## Proteins in amyloid fibrils extracted from the hearts of mice with transgenic human light chain (AL) amyloidosis (rows 1–153 of 307)

AL amyloidosis arises when a monoclonal immunoglobulin light chain misfolds and deposits as amyloid fibrils in organs such as the heart. These mice carry the amyloid-forming human lambda light chain gene from an AL patient, inserted at the mouse kappa locus. They are bred on a background with no immunoglobulin heavy chains, so the light chain circulates free at high levels. Amyloid was extracted from the hearts of amyloid-positive mice by repeated washing in saline buffers, collagenase and DNase digestion, and extraction in cold water.

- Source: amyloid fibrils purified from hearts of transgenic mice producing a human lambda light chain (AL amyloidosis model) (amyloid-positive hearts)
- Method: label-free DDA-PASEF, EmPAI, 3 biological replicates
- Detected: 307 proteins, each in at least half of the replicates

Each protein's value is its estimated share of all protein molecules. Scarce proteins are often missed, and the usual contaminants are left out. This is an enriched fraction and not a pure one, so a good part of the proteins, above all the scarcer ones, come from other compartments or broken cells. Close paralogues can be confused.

1. Ig-SAI (no description) | 51000 ppm
2. Apoe (Apolipoprotein E) [P08226] | 28000 ppm, usual location: secreted and extracellular space
3. Ubb/Uba52/Rps27a/… (Polyubiquitin-B) [P0CG49] | 27000 ppm, usual location: cytoplasm and nucleus
4. Apoa4 (Apolipoprotein A-IV) [P06728] | 23000 ppm, usual location: secreted
5. Uqcrb (Cytochrome b-c1 complex subunit 7) [Q9D855] | 19000 ppm, usual location: mitochondrion
6. Cox6c (Cytochrome c oxidase subunit 6C) [Q9CPQ1] | 17000 ppm, usual location: mitochondrion
7. Apoa1 (Apolipoprotein A-I) [Q00623] | 17000 ppm, usual location: secreted
8. H4c1 (Histone H4) [P62806] | 16000 ppm, usual location: nucleus and chromosome
9. Cox4i1 (Cytochrome c oxidase subunit 4 isoform 1, mitochondrial) [P19783] | 13000 ppm, usual location: mitochondrion
10. Tpm1 (Tropomyosin alpha-1 chain) [P58771] | 12000 ppm, usual location: cytoplasm and cytoskeleton
11. Mdk (Midkine) [P12025] | 12000 ppm, usual location: secreted
12. Vdac1 (Non-selective voltage-gated ion channel VDAC1) [Q60932] | 12000 ppm, usual location: mitochondrion and cell membrane
13. Uqcrh (Cytochrome b-c1 complex subunit 6, mitochondrial) [P99028] | 12000 ppm, usual location: mitochondrion
14. H2bc7/Hist1h2bp/H2bc12/… (Histone H2B type 1-F/J/L) [P10853] | 12000 ppm, usual location: nucleus and chromosome
15. Alb (Albumin) [P07724] | 10000 ppm, usual location: secreted
16. Uqcrc2 (Cytochrome b-c1 complex subunit 2, mitochondrial) [Q9DB77] | 9600 ppm, usual location: mitochondrion
17. Cox7c (Cytochrome c oxidase subunit 7C, mitochondrial) [P17665] | 8400 ppm, usual location: mitochondrion
18. Actb/Actg1 (Actin, cytoplasmic 1) [P60710] | 8100 ppm, usual location: cytoplasm and cytoskeleton
19. Anxa2 (Annexin A2) [P07356] | 8000 ppm, usual location: secreted and extracellular space
20. Acta2/Acta1/Actc1 (Actin, aortic smooth muscle) [P62737] | 7600 ppm, usual location: cytoplasm and cytoskeleton
21. Uqcrq (Cytochrome b-c1 complex subunit 8) [Q9CQ69] | 7300 ppm, usual location: mitochondrion
22. Fgb (Fibrinogen beta chain) [Q8K0E8] | 7300 ppm, usual location: secreted
23. Anxa6 (Annexin A6) [P14824] | 7200 ppm, usual location: cytoplasm and melanosome
24. Uqcrfs1 (Cytochrome b-c1 complex subunit Rieske, mitochondrial) [Q9CR68] | 7000 ppm, usual location: mitochondrion
25. Uqcrc1 (Cytochrome b-c1 complex subunit 1, mitochondrial) [Q9CZ13] | 6900 ppm, usual location: mitochondrion
26. H3-5/H3-3a/H3c2/… (Histone H3.3C) [P02301] | 6600 ppm, found in 2 of 3, usual location: nucleus and chromosome
27. Col6a1 (Collagen alpha-1(VI) chain) [Q04857] | 6200 ppm, usual location: secreted and extracellular space
28. Fgg (Fibrinogen gamma chain) [Q8VCM7] | 6100 ppm, usual location: secreted
29. Apoc1 (Apolipoprotein C-I) [P34928] | 6100 ppm, usual location: secreted
30. Nipsnap2 (Protein NipSnap homolog 2) [O55126] | 6000 ppm, usual location: mitochondrion and cytoplasm
31. Myh6 (Myosin-6) [Q02566] | 6000 ppm, usual location: cytoplasm and myofibril
32. Ccn1 (CCN family member 1) [P18406] | 6000 ppm, usual location: secreted
33. Pln (Phospholamban) [P61014] | 5800 ppm, usual location: endoplasmic reticulum and sarcoplasmic reticulum membrane
34. Mtco2 (Cytochrome c oxidase subunit 2) [P00405] | 5600 ppm, usual location: mitochondrion
35. Lpl (Lipoprotein lipase) [P11152] | 5500 ppm, usual location: cell membrane and secreted
36. Sdhb (Succinate dehydrogenase [ubiquinone] iron-sulfur subunit, mitochondrial) [Q9CQA3] | 5300 ppm, usual location: mitochondrion
37. Ckmt2 (Creatine kinase S-type, mitochondrial) [Q6P8J7] | 5200 ppm, usual location: mitochondrion
38. Vdac2 (Non-selective voltage-gated ion channel VDAC2) [Q60930] | 5200 ppm, usual location: mitochondrion and membrane
39. Vtn (Vitronectin) [P29788] | 5100 ppm, usual location: secreted and extracellular space
40. Lamc1 (Laminin subunit gamma-1) [P02468] | 5000 ppm, usual location: secreted and extracellular space
41. H2az1/H2az2 (Histone H2A.Z) [P0C0S6] | 5000 ppm, usual location: nucleus and chromosome
42. Phb1 (Prohibitin 1) [P67778] | 4900 ppm, usual location: mitochondrion and nucleus
43. Actn2 (Alpha-actinin-2) [Q9JI91] | 4800 ppm, usual location: cytoplasm and myofibril
44. Tpm3 (Tropomyosin alpha-3 chain) [P21107] | 4700 ppm, found in 2 of 3, usual location: cytoplasm and cytoskeleton
45. Mb (Myoglobin) [P04247] | 4700 ppm, usual location: cytoplasm and sarcoplasm
46. Col6a2 (Collagen alpha-2(VI) chain) [Q02788] | 4700 ppm, usual location: secreted and extracellular space
47. Cox5a (Cytochrome c oxidase subunit 5A, mitochondrial) [P12787] | 4700 ppm, usual location: mitochondrion
48. Fabp4 (Fatty acid-binding protein, adipocyte) [P04117] | 4700 ppm, found in 2 of 3, usual location: cytoplasm and nucleus
49. Anxa1 (Annexin A1) [P10107] | 4500 ppm, usual location: nucleus and cytoplasm
50. Cyc1 (Cytochrome c1, heme protein, mitochondrial) [Q9D0M3] | 4500 ppm, usual location: mitochondrion
51. Acadl (Long-chain specific acyl-CoA dehydrogenase, mitochondrial) [P51174] | 4500 ppm, usual location: mitochondrion
52. Atp5me (ATP synthase F(0) complex subunit e, mitochondrial) [Q06185] | 4400 ppm, found in 2 of 3, usual location: mitochondrion
53. Cox5b (Cytochrome c oxidase subunit 5B, mitochondrial) [P19536] | 4300 ppm, usual location: mitochondrion
54. Ndufb10 (NADH dehydrogenase [ubiquinone] 1 beta subcomplex subunit 10) [Q9DCS9] | 4300 ppm, usual location: mitochondrion
55. Slc25a3 (Solute carrier family 25 member 3) [Q8VEM8] | 4200 ppm, usual location: mitochondrion
56. Slc25a4 (ADP/ATP translocase 1) [P48962] | 4200 ppm, usual location: mitochondrion and membrane
57. Uqcr10 (Cytochrome b-c1 complex subunit 9) [Q8R1I1] | 4100 ppm, found in 2 of 3, usual location: mitochondrion
58. Mdh2 (Malate dehydrogenase, mitochondrial) [P08249] | 4000 ppm, found in 2 of 3, usual location: mitochondrion
59. Cs (Citrate synthase, mitochondrial) [Q9CZU6] | 4000 ppm, usual location: mitochondrion
60. Rarres2 (Retinoic acid receptor responder protein 2) [Q9DD06] | 4000 ppm, usual location: secreted
61. Fabp3 (Fatty acid-binding protein, heart) [P11404] | 4000 ppm, found in 2 of 3, usual location: cytoplasm
62. Myh7 (Myosin-7) [Q91Z83] | 3900 ppm, found in 2 of 3, usual location: cytoplasm and myofibril
63. Anxa4 (Annexin A4) [P97429] | 3900 ppm, found in 2 of 3, usual location: zymogen granule membrane
64. Lamb2 (Laminin subunit beta-2) [Q61292] | 3900 ppm, usual location: secreted and extracellular space
65. Mfge8 (Lactadherin) [P21956] | 3800 ppm, usual location: membrane and secreted
66. Cox7a1 (Cytochrome c oxidase subunit 7A1, mitochondrial) [P56392] | 3800 ppm, usual location: mitochondrion
67. Serpina3n (Serine protease inhibitor A3N) [Q91WP6] | 3600 ppm, usual location: secreted
68. Cox7a2 (Cytochrome c oxidase subunit 7A2, mitochondrial) [P48771] | 3600 ppm, usual location: mitochondrion
69. Cox6b1 (Cytochrome c oxidase subunit 6B1) [P56391] | 3500 ppm, usual location: mitochondrion
70. Lamb1 (Laminin subunit beta-1) [P02469] | 3400 ppm, usual location: secreted and extracellular space
71. Phb2 (Prohibitin-2) [O35129] | 3400 ppm, usual location: mitochondrion and cytoplasm
72. Ptn (Pleiotrophin) [P63089] | 3400 ppm, usual location: secreted
73. Lama2 (Laminin subunit alpha-2) [Q60675] | 3400 ppm, usual location: secreted and extracellular space
74. Anxa5 (Annexin A5) [P48036] | 3400 ppm, found in 2 of 3
75. Atp5f1a (ATP synthase F(1) complex subunit alpha, mitochondrial) [Q03265] | 3300 ppm, usual location: mitochondrion and cell membrane
76. B2m (Beta-2-microglobulin) [P01887] | 3300 ppm, usual location: secreted
77. Des (Desmin) [P31001] | 3200 ppm, usual location: cytoplasm and myofibril
78. Acsl1 (Long-chain-fatty-acid--CoA ligase 1) [P41216] | 3100 ppm, usual location: mitochondrion and peroxisome
79. Cpt1b (Carnitine O-palmitoyltransferase 1, muscle isoform) [Q924X2] | 3100 ppm, usual location: mitochondrion
80. Anxa7 (Annexin A7) [Q07076] | 3000 ppm, found in 2 of 3
81. Clu (Clusterin) [Q06890] | 3000 ppm, usual location: secreted and nucleus
82. Atp1b1 (Sodium/potassium-transporting ATPase subunit beta-1) [P14094] | 3000 ppm, usual location: cell membrane and apical cell membrane
83. Etfb (Electron transfer flavoprotein subunit beta) [Q9DCW4] | 3000 ppm, found in 2 of 3, usual location: mitochondrion
84. Cav1 (Caveolin-1) [P49817] | 2900 ppm, usual location: Golgi and cell membrane
85. Ccn2 (CCN family member 2) [P29268] | 2900 ppm, usual location: secreted and extracellular space
86. Ndufa8 (NADH dehydrogenase [ubiquinone] 1 alpha subcomplex subunit 8) [Q9DCJ5] | 2900 ppm, usual location: mitochondrion
87. Prdx1 (Peroxiredoxin-1) [P35700] | 2900 ppm, found in 2 of 3, usual location: cytoplasm
88. Vim (Vimentin) [P20152] | 2800 ppm, usual location: cytoplasm and cytoskeleton
89. Ndufb3 (NADH dehydrogenase [ubiquinone] 1 beta subcomplex subunit 3) [Q9CQZ6] | 2800 ppm, usual location: mitochondrion
90. Hba (Hemoglobin subunit alpha) [P01942] | 2800 ppm, found in 2 of 3
91. Adamts1 (A disintegrin and metalloproteinase with thrombospondin motifs 1) [P97857] | 2700 ppm, usual location: secreted and extracellular space
92. Adipoq (Adiponectin) [Q60994] | 2700 ppm, usual location: secreted
93. Cycs (Cytochrome c, somatic) [P62897] | 2600 ppm, found in 2 of 3, usual location: mitochondrion
94. Cd36 (Platelet glycoprotein 4) [Q08857] | 2600 ppm, usual location: cell membrane and apical cell membrane
95. Hspa5 (Endoplasmic reticulum chaperone BiP) [P20029] | 2600 ppm, found in 2 of 3, usual location: endoplasmic reticulum and melanosome
96. Casq2 (Calsequestrin-2) [O09161] | 2600 ppm, usual location: sarcoplasmic reticulum lumen
97. Apcs (Serum amyloid P-component) [P12246] | 2600 ppm, found in 2 of 3, usual location: secreted
98. Bsg (Basigin) [P18572] | 2600 ppm, usual location: cell membrane and photoreceptor inner segment
99. Idh2 (Isocitrate dehydrogenase [NADP], mitochondrial) [P54071] | 2600 ppm, found in 2 of 3, usual location: mitochondrion
100. Sfrp1 (Secreted frizzled-related protein 1) [Q8C4U3] | 2500 ppm, found in 2 of 3, usual location: secreted
101. Sdha (Succinate dehydrogenase [ubiquinone] flavoprotein subunit, mitochondrial) [Q8K2B3] | 2500 ppm, usual location: mitochondrion
102. Itih4 (Inter alpha-trypsin inhibitor, heavy chain 4) [A6X935] | 2500 ppm, usual location: secreted
103. Tpm4 (Tropomyosin alpha-4 chain) [Q6IRU2] | 2500 ppm, found in 2 of 3, usual location: cytoplasm and cytoskeleton
104. Mgp (Matrix Gla protein) [P19788] | 2500 ppm, usual location: secreted
105. Micos10 (MICOS complex subunit Mic10) [Q7TNS2] | 2500 ppm, usual location: mitochondrion
106. Fbn1 (Fibrillin-1) [Q61554] | 2500 ppm, usual location: secreted and extracellular space
107. Ywhaz (14-3-3 protein zeta/delta) [P63101] | 2400 ppm, found in 2 of 3, usual location: cytoplasm and melanosome
108. Ccl9 (C-C motif chemokine 9) [P51670] | 2400 ppm, usual location: secreted
109. Ntn1 (Netrin-1) [O09118] | 2400 ppm, usual location: secreted and cytoplasm
110. Serpina3k (Serine protease inhibitor A3K) [P07759] | 2400 ppm, usual location: secreted
111. Pla1a (Phospholipase A1 member A) [Q8VI78] | 2300 ppm, usual location: secreted
112. Cavin1 (Caveolae-associated protein 1) [O54724] | 2300 ppm, usual location: membrane and caveola
113. Atp5pd (ATP synthase peripheral stalk subunit d, mitochondrial) [Q9DCX2] | 2300 ppm, found in 2 of 3, usual location: mitochondrion
114. Sdcbp (Syntenin-1) [O08992] | 2200 ppm, usual location: cell junction and focal adhesion
115. Ndufa5 (NADH dehydrogenase [ubiquinone] 1 alpha subcomplex subunit 5) [Q9CPP6] | 2200 ppm, found in 2 of 3, usual location: mitochondrion
116. Stom (Stomatin) [P54116] | 2200 ppm, usual location: cell membrane and cytoplasm
117. Tf (Serotransferrin) [Q921I1] | 2100 ppm, found in 2 of 3, usual location: secreted
118. Ngp (Neutrophilic granule protein) [O08692] | 2100 ppm, found in 2 of 3, usual location: secreted and cytoplasmic granule
119. Ndufb7 (NADH dehydrogenase [ubiquinone] 1 beta subcomplex subunit 7) [Q9CR61] | 2100 ppm, found in 2 of 3, usual location: mitochondrion
120. Ndufab1 (Acyl carrier protein, mitochondrial) [Q9CR21] | 2000 ppm, usual location: mitochondrion
121. Chmp4b (Charged multivesicular body protein 4b) [Q9D8B3] | 2000 ppm, found in 2 of 3, usual location: cytoplasm and cytosol
122. Apod (Apolipoprotein D) [P51910] | 2000 ppm, found in 2 of 3, usual location: secreted
123. Calm1/Calm3/Calm2 (Calmodulin-1) [P0DP26] | 2000 ppm, found in 2 of 3, usual location: cytoplasm and cytoskeleton
124. Coq9 (Ubiquinone biosynthesis protein COQ9, mitochondrial) [Q8K1Z0] | 1900 ppm, usual location: mitochondrion
125. Srl (Sarcalumenin) [Q7TQ48] | 1900 ppm, usual location: sarcoplasmic reticulum lumen and sarcoplasmic reticulum membrane
126. Hadhb (Trifunctional enzyme subunit beta, mitochondrial) [Q99JY0] | 1900 ppm, found in 2 of 3, usual location: mitochondrion and endoplasmic reticulum
127. Atp1a1 (Sodium/potassium-transporting ATPase subunit alpha-1) [Q8VDN2] | 1900 ppm, usual location: cell membrane and basolateral cell membrane
128. Atp2a2 (Sarcoplasmic/endoplasmic reticulum calcium ATPase 2) [O55143] | 1900 ppm, usual location: endoplasmic reticulum and sarcoplasmic reticulum membrane
129. Tnnc1 (Troponin C, slow skeletal and cardiac muscles) [P19123] | 1900 ppm, found in 2 of 3
130. Msn (Moesin) [P26041] | 1800 ppm, usual location: cell membrane and cytoplasm
131. Tpi1 (Triosephosphate isomerase) [P17751] | 1800 ppm, usual location: cytoplasm
132. Chchd3 (MICOS complex subunit Mic19) [Q9CRB9] | 1800 ppm, found in 2 of 3, usual location: mitochondrion and cytoplasm
133. Aldoa (Fructose-bisphosphate aldolase A) [P05064] | 1800 ppm, found in 2 of 3, usual location: cytoplasm and myofibril
134. Etfa (Electron transfer flavoprotein subunit alpha, mitochondrial) [Q99LC5] | 1800 ppm, found in 2 of 3, usual location: mitochondrion
135. Cxcl13 (C-X-C motif chemokine 13) [O55038] | 1800 ppm, found in 2 of 3, usual location: secreted
136. Itgb1 (Integrin beta-1) [P09055] | 1800 ppm, usual location: cell membrane and cell projection
137. Hadh (Hydroxyacyl-coenzyme A dehydrogenase, mitochondrial) [Q61425] | 1700 ppm, usual location: mitochondrion and nucleus
138. Krt8 (Keratin, type II cytoskeletal 8) [P11679] | 1700 ppm, usual location: cytoplasm and nucleus
139. Vdac3 (Non-selective voltage-gated ion channel VDAC3) [Q60931] | 1700 ppm, found in 2 of 3, usual location: mitochondrion and membrane
140. Rab14 (Ras-related protein Rab-14) [Q91V41] | 1600 ppm, usual location: recycling endosome and early endosome membrane
141. Fga (Fibrinogen alpha chain) [E9PV24] | 1600 ppm, usual location: secreted
142. Tmem109 (Voltage-gated monoatomic cation channel TMEM109) [Q3UBX0] | 1600 ppm, usual location: nucleus and endoplasmic reticulum
143. Anxa3 (Annexin A3) [O35639] | 1600 ppm, found in 2 of 3
144. Hspa8 (Heat shock cognate 71 kDa protein) [P63017] | 1600 ppm, found in 2 of 3, usual location: cytoplasm and melanosome
145. Idh3a (Isocitrate dehydrogenase [NAD] subunit alpha, mitochondrial) [Q9D6R2] | 1500 ppm, found in 2 of 3, usual location: mitochondrion
146. Atp5f1d (ATP synthase F(1) complex subunit delta, mitochondrial) [Q9D3D9] | 1500 ppm, found in 2 of 3, usual location: mitochondrion
147. P4hb (Protein disulfide-isomerase) [P09103] | 1500 ppm, found in 2 of 3, usual location: endoplasmic reticulum and melanosome
148. Ppt1 (Palmitoyl-protein thioesterase 1) [O88531] | 1500 ppm, usual location: lysosome and secreted
149. Atp5f1b (ATP synthase F(1) complex catalytic subunit beta, mitochondrial) [P56480] | 1500 ppm, found in 2 of 3, usual location: mitochondrion
150. Ttr (Transthyretin) [P07309] | 1500 ppm, found in 2 of 3, usual location: secreted
151. Psap (Prosaposin) [Q61207] | 1500 ppm, found in 2 of 3, usual location: secreted and lysosome
152. F10 (Coagulation factor X) [O88947] | 1500 ppm, usual location: secreted
153. Etfdh (Electron transfer flavoprotein-ubiquinone oxidoreductase, mitochondrial) [Q921G7] | 1400 ppm, found in 2 of 3, usual location: mitochondrion

The human lambda light chain ('Ig-SAI', the patient-derived amyloid protein) ranks first. It is accompanied by proteins typical of amyloid deposits, including apolipoproteins E and A-IV, vitronectin and collagen VI chains. The extract is not pure: respiratory chain subunits, histones, sarcomeric proteins and blood proteins such as albumin and fibrinogen from the surrounding heart tissue are also prominent.